## Fjoh_1415 Periplasmic chaperone PpiD, Flavobacterium johnsoniae

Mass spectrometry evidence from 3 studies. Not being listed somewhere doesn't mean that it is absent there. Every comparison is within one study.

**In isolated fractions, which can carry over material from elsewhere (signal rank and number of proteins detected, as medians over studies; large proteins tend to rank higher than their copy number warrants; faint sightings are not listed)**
cultured cells, membranes — no. 40 of 1700 (2 studies, 40 to 41)
cultured cells, soluble fraction — no. 140 of 2400 (1 study)
cultured cells, culture medium — no. 220 of 1200 (1 study)
cultured cells, outer membrane — no. 410 of 1800 (1 study)